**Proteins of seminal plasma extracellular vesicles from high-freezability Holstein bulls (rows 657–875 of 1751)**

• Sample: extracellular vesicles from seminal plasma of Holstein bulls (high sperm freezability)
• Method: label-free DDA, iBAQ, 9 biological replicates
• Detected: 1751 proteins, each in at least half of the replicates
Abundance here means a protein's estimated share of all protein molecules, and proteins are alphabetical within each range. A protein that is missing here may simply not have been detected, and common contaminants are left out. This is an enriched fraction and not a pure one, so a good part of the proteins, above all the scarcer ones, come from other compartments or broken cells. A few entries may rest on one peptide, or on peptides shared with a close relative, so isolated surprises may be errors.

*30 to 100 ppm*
Symbol	Name
A0A3Q1LWV8	Ig-like domain-containing protein
ABCA3	ATP binding cassette subfamily A member 3
ABCC4	ABCC4 protein
ABHD14B	Putative protein-lysine deacylase ABHD14B
ACP5	Tartrate-resistant acid phosphatase type 5
ACY1	N-acyl-aliphatic-L-amino acid amidohydrolase
ADA	Adenosine deaminase
ADAM2	Disintegrin and metalloproteinase domain-containing protein 2
AGA	N(4)-(Beta-N-acetylglucosaminyl)-L-asparaginase
AGRN	Agrin
AGTRAP	Angiotensin II receptor associated protein
ANXA7	Annexin A7
AP1B1	AP complex subunit beta
APCDD1	Protein APCDD1
APLP2	Amyloid beta precursor like protein 2
APRT	Adenine phosphoribosyltransferase
ARL15	ADP-ribosylation factor-like protein 15
ARPC4	Actin-related protein 2/3 complex subunit 4
ATIC	Bifunctional purine biosynthesis protein ATIC
ATP6V0D1	V-type proton ATPase subunit d 1
ATP6V1D	V-type proton ATPase subunit D
BIN2	Bridging integrator 2
BLMH	Bleomycin hydrolase
BMPR1B	Serine/threonine-protein kinase receptor
BPIFB1	BPI fold-containing family B member 1
BPNT1	3'(2'),5'-bisphosphate nucleotidase 1
C2	Complement C2
CACNA2D2	Calcium voltage-gated channel auxiliary subunit alpha2delta 2
CADM1	Cell adhesion molecule 1
CAPN1	Calpain-1 catalytic subunit
CAPZA1	F-actin-capping protein subunit alpha-1
CAPZB	F-actin-capping protein subunit beta
CAST	Calpastatin
CCM2	CCM2 scaffold protein
CCNY	CCNY protein
CCZ1	Vacuolar fusion protein CCZ1 homolog
CD1D	CD1D antigen, d polypeptide
CDC37	Hsp90 co-chaperone Cdc37
CDK16	cyclin-dependent kinase
CHMP1B	Charged multivesicular body protein 1b
CIB1	Calcium and integrin-binding protein 1
CPPED1	Serine/threonine-protein phosphatase CPPED1
CSK	Tyrosine-protein kinase CSK
CSNK1G3	Casein kinase I isoform gamma-3
CSNK2A1	Casein kinase II subunit alpha
CST3	Cystatin-C
CSTB	Cystatin-B
CXADR	Coxsackievirus and adenovirus receptor homolog
CYBRD1	Plasma membrane ascorbate-dependent reductase CYBRD1
DCTN1	Dynactin subunit 1
DDT	D-dopachrome decarboxylase
DGKA	Diacylglycerol kinase alpha
DHRS11	Dehydrogenase/reductase SDR family member 11
DMBT1	Scavenger receptor cysteine-rich domain-containing protein DMBT1
DNAJA2	DnaJ homolog subfamily A member 2
DNAJB2	DnaJ (Hsp40) homolog, subfamily B, member 2
DNAJC3	DnaJ homolog subfamily C member 3
DOP1B	DOP1 leucine zipper like protein B
DYNLL2	Dynein light chain 2, cytoplasmic
EEF1G	Elongation factor 1-gamma
EIF3E	Eukaryotic translation initiation factor 3 subunit E
EIF5A	Eukaryotic translation initiation factor 5A-1
EPHX2	Epoxide hydrolase 2
ERAP1	Aminopeptidase
EVL	Ena/VASP-like protein
FASN	Fatty acid synthase
FDPS	Farnesyl pyrophosphate synthase
FLJ36812	Leucine-rich repeat-containing protein 57
FOLH1	glutamate carboxypeptidase II
G6PD	Glucose-6-phosphate 1-dehydrogenase
GAA	Lysosomal alpha-glucosidase
GANAB	Neutral alpha-glucosidase AB
GFUS	GDP-L-fucose synthase
GJB1	Gap junction beta-1 protein
GLG1	Golgi apparatus protein 1
GLUL	Glutamine synthetase
GM2A	Ganglioside GM2 activator
GNS	N-acetylglucosamine-6-sulfatase
GRB2	Growth factor receptor-bound protein 2
GSK3A	[tau protein] kinase
GSTM4	Glutathione S-transferase
H2AJ/H2AC20	Histone H2A.J
HDAC11	Histone deacetylase 11
HGS	Hepatocyte growth factor-regulated tyrosine kinase substrate
HINT2	Adenosine 5'-monophosphoramidase HINT2
HINT3	Adenosine 5'-monophosphoramidase HINT3
HPN	Serine protease hepsin
HSP90AB1	Heat shock protein HSP 90-beta
HYAL2	Hyaluronidase-2
IDS	Iduronate 2-sulfatase
IDUA	Alpha-L-iduronidase
ILDR1	Immunoglobulin like domain containing receptor 1
ITM2C	Integral membrane protein 2C
LANCL2	LanC-like protein 2
LCN9	Lipocalin 9
LOC100337076	Multidrug resistance-associated protein 4
LOC515755	Transporter
LOC516378	alkaline phosphatase
LOC516442	Patched domain-containing protein 3
LOC522479	Serpin domain-containing protein
LOC527125PE=3SV=3	Hyaluronidase
LOC788425	NADP-dependent oxidoreductase domain-containing protein
LY6E	Lymphocyte antigen 6 complex, locus E
ME1	Malic enzyme
MGRN1	E3 ubiquitin-protein ligase
MICALL1	MICAL-like protein 1
MINDY1	Ubiquitin carboxyl-terminal hydrolase MINDY-1
MOB1A	MOB1, Mps One Binder kinase activator-like 1B (Yeast)
MS4A13	Membrane-spanning 4-domains subfamily A member 13
MS4A5	Membrane-spanning 4-domains, subfamily A, member 5
MSN	Moesin
MUC1	Mucin-1
MYL6	Myosin light polypeptide 6
NDFIP1	Nedd4 family interacting protein 1
NDFIP2	Nedd4 family interacting protein 2
NDRG2	Protein NDRG2
NECTIN4	Nectin-4
NEO1	Neogenin 1
NEU1	Sialidase-1
NPEPPS	Aminopeptidase
OLFML3	Olfactomedin-like protein 3
OTUB1	Ubiquitin thioesterase
OXR1	Oxidation resistance protein 1
PAK4	non-specific serine/threonine protein kinase
PAOX	Peroxisomal N(1)-acetyl-spermine/spermidine oxidase
PCDHGC3	Protocadherin gamma subfamily B, 4
PCMT1	Protein-L-isoaspartate(D-aspartate) O-methyltransferase
PGK1	Phosphoglycerate kinase 1
PGM1	Phosphoglucomutase-1
PGM2	PGM2 protein
PIP5K1A	PIP5K1A protein
PLS3	Plastin-3
PLSCR4	Phospholipid scramblase
PLXDC2	Plexin domain containing 2
PPM1A	Protein phosphatase 1A
PPP2CA/PPP2CB	Serine/threonine-protein phosphatase 2A catalytic subunit alpha isoform
PPP3CC	Serine/threonine-protein phosphatase
PPP4R1	Serine/threonine-protein phosphatase 4 regulatory subunit 1
PRDX6	Peroxiredoxin-6
PRPS2	Ribose-phosphate pyrophosphokinase 2
PRSS48	tryptase
PSAT1	Phosphoserine aminotransferase
PSMD8	26S proteasome non-ATPase regulatory subunit 8
PSME4	Proteasome activator complex subunit 4
PTGR1	Prostaglandin reductase 1
PTPA	Serine/threonine-protein phosphatase 2A activator
PTPRK	Receptor-type tyrosine-protein phosphatase kappa
QPCT	Glutaminyl-peptide cyclotransferase
RAB11A	Ras-related protein Rab-11A
RCN2	Reticulocalbin-2
RHBG	Ammonium transporter Rh type B
RIDA	2-iminobutanoate/2-iminopropanoate deaminase
RNF228	Ring finger protein 228
RPS6KA3	Ribosomal protein S6 kinase
SCGB2A2	SCGB2A2 protein
SCIN	Scinderin
SERINC3	Serine incorporator 3
SFT2D1	Vesicle transport protein
SGTA	Small glutamine-rich tetratricopeptide repeat-containing protein alpha
SH3BGRL3	SH3 domain-binding glutamic acid-rich-like protein 3
SH3GLB1	Endophilin-B1
SIL1	Nucleotide exchange factor SIL1
SLC30A1	Solute carrier family 30 member 1
SLC9A6	Solute carrier family 9 member A6
SLK	non-specific serine/threonine protein kinase
SNF8	Vacuolar-sorting protein SNF8
SNTN	Sentan
SNX9	Sorting nexin
SPATA33	Spermatosis associated 33
SPPL2A	Signal peptide peptidase-like 2A
STAM	Signal transducing adaptor molecule
STXBP6	Syntaxin-binding protein 6
SVIP	Small VCP/p97-interacting protein
TAGLN2	Transgelin-2
THEM4	Acyl-coenzyme A thioesterase THEM4
TKTL1	Transketolase-like protein 1
TLR4	Toll-like receptor 4
TMC4	TMC4 protein
TMPRSS12	Transmembrane serine protease 12
TNFAIP2	Tumor necrosis factor alpha-induced protein 2
TPST2	Protein-tyrosine sulfotransferase 2
TPT1	Translationally-controlled tumor protein
TRIM23	E3 ubiquitin-protein ligase TRIM23
UBL3	Ubiquitin-like protein 3
USP7	Ubiquitin carboxyl-terminal hydrolase 7
UXS1	UDP-glucuronic acid decarboxylase 1
VNN1	Pantetheinase
VPS36	Vacuolar protein-sorting-associated protein 36
WIPF2	WAS/WASL interacting protein family member 2

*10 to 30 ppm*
Gene	Name
ALDOC	Fructose-bisphosphate aldolase
AP1M2	AP-1 complex subunit mu-2
BPGM	Bisphosphoglycerate mutase
CARHSP1	Calcium regulated heat stable protein 1
CHMP5	Charged multivesicular body protein 5
CHODL	CHODL protein
CPQ	Carboxypeptidase Q
DAG1	Dystroglycan 1
FAM234B	Family with sequence similarity 234 member B
GALNT10	Polypeptide N-acetylgalactosaminyltransferase
GLT8D1	Glycosyltransferase 8 domain-containing protein 1
GNG12	Guanine nucleotide-binding protein G(I)/G(S)/G(O) subunit gamma-12
GOLM1	Golgi membrane protein 1
GRN	Progranulin
HDDC2	5'-deoxynucleotidase HDDC2
MLEC	Malectin
MROH7	Maestro heat like repeat family member 7
NAXE	NAD(P)H-hydrate epimerase
PDXK	Pyridoxal kinase
PSTPIP1	Proline-serine-threonine phosphatase-interacting protein 1
RAB3IP	RAB3A interacting protein
SLCO6A1	Solute carrier organic anion transporter family member
SLFNL1	Schlafen like 1
SRC	Tyrosine-protein kinase
TCAF2	TRPM8 channel-associated factor 2
TFG	Trafficking from ER to golgi regulator
TMEM114	Transmembrane protein 114
VPS37D	VPS37D subunit of ESCRT-I
VPS4A	vesicle-fusing ATPase
XPO1	Exportin-1